## TMEM176B Transmembrane protein 176B, Homo sapiens [Q3YBM2]

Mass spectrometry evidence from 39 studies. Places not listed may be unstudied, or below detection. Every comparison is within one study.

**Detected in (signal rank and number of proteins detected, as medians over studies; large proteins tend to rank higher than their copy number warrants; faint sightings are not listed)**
• colorectal tumor: no. 2800 of 10000 (1 study)
• kidney: no. 1900 of 4500 (1 study)
• hepatocytes: no. 2000 of 4500 (5 studies, 1600 to 2500)
• liver metastasis: no. 2600 of 7000 (1 study)
• monocytes (Homo sapiens with Zika virus): no. 1900 of 2800 (1 study)
• liver: no. 2600 of 4900 (10 studies, middle half 2200 to 2800)
• iPSC-derived retinal pigment epithelium: no. 3400 of 7600 (1 study)
• primary hepatocytes: no. 2900 of 5400 (2 studies, 2700 to 3000)
• liver spheroids: no. 3200 of 5900 (1 study)
• colon mucosa: no. 3000 of 4900 (1 study)
• colon: no. 2900 of 4400 (1 study)
• iPSC-derived macrophages: no. 4400 of 9100 (1 study)
• metastatic pancreatic ductal adenocarcinoma tumor: no. 3800 of 7000 (1 study)
• Huh7 cells: no. 4700 of 6900 (1 study)
• microglia: no. 4900 of 7200 (1 study)
• lung: no. 6100 of 8800 (1 study)

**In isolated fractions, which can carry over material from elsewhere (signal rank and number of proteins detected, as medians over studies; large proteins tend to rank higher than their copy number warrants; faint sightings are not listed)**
• SK-N-AS cells, plasma membrane: no. 490 of 4400 (1 study)

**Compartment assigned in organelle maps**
• cytoplasm (UniProt gives nucleus): MRC-5 cells

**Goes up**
• 10 mM FAC vs untreated — human Huh7 hepatoma cells — 2.4× (n=4)
• 10 mM FAC with copper vs untreated — human Huh7 hepatoma cells — 2.1× (n=4)
• day 4 vs day 0 of neuronal differentiation — H9 human embryonic stem cells differentiating into induced neurons by NGN2 induction — 1.7× (n=2)
• day 6 vs day 0 of neuronal differentiation — H9 human embryonic stem cells differentiating into induced neurons by NGN2 induction — 2.4× (n=2)
• day 8 vs day 0 of neuronal differentiation — H9 human embryonic stem cells differentiating into induced neurons by NGN2 induction — 4.3× (n=2)
• day 10 vs day 0 of neuronal differentiation — H9 human embryonic stem cells differentiating into induced neurons by NGN2 induction — 6.2× (n=2)
• day 12 vs day 0 of neuronal differentiation — H9 human embryonic stem cells differentiating into induced neurons by NGN2 induction — 7.5× (n=2)
• 1000 nM PTN vs untreated — human iPSC-derived microglia-like cells — 2× (n=4)
• basal-out suspension culture vs Matrigel culture, both in differentiation medium for 6 days — human jejunal enteroids derived from adult stem cells — 2.9× (n=4)
• hepatocellular carcinoma tumor vs adjacent non-tumor tissue — liver tissue from patients with hepatocellular carcinoma — 1.7× (n=124)
• M2c (M-CSF, then IL-10) vs M1 (GM-CSF, then LPS and IFN-γ) — primary human monocyte-derived macrophages differentiated in vitro from blood CD14+ monocytes — quantified only in M2c (n=4)

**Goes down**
• MERS-CoV infection (24 h) vs mock — human Huh7 hepatoma cells — 1.6× (n=3)
• severe alcohol-related hepatitis vs healthy liver — RIPA-soluble protein fraction of human liver tissue — 1.7× (n=11)

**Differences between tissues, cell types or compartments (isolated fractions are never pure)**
• heavy EVs vs small EVs — conditioned medium of human DiFi colorectal cancer cells grown in a 3D hollow-fiber bioreactor — 7.9× higher (n=4)
• hepatic stellate cells vs hepatocytes — Homo sapiens — 16× lower (n=3)
• liver sinusoidal endothelial cells vs hepatocytes — Homo sapiens — quantified only in Hepatocytes (n=3)